CRAT (Carnitine O-acetyltransferase), Bos taurus

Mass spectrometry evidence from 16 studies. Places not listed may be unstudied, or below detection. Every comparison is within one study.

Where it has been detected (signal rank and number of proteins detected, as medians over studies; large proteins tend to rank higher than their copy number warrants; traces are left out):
kidney; rank 280 of 5200 (1 study)
4-6 cell embryo; rank 250 of 1600 (1 study)
8-12 cell embryo; rank 280 of 1600 (1 study)
sperm; rank 370 of 1700 (3 studies, 340 to 410)
longissimus thoracis muscle; rank 230 of 600 (1 study)
embryo; rank 420 of 1700 (1 study)
arcuate nucleus; rank 700 of 4300 (1 study)
granulosa cells; rank 890 of 4100 (1 study)
rumen epithelium; rank 1000 of 3000 (1 study)
myoblasts; rank 1400 of 4800 (1 study)
blastocyst; rank 1100 of 2200 (2 studies, 680 to 1500)
submandibular gland; rank 1600 of 3100 (1 study)
MDBK cells (Bos taurus with Caprine alphaherpesvirus 1); rank 1800 of 3100 (1 study)
MDBK cells; rank 1800 of 3100 (1 study)

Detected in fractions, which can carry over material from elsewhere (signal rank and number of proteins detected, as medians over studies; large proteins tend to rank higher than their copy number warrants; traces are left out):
heart, mitochondria; rank 200 of 3500 (1 study)

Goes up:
estrous cycle day 8-12 vs day 5-7 — corpus luteum of German Fleckvieh dairy cows — 2.5× (n=8)
conventional differentiation medium vs undifferentiated myoblasts in myoblast medium — primary bovine myoblast lines derived from skeletal muscle and expanded in culture — 1.6× (n=2)

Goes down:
pregnancy month >7 vs month 1-2 — corpus luteum of German Fleckvieh dairy cows — 2.2× (n=8)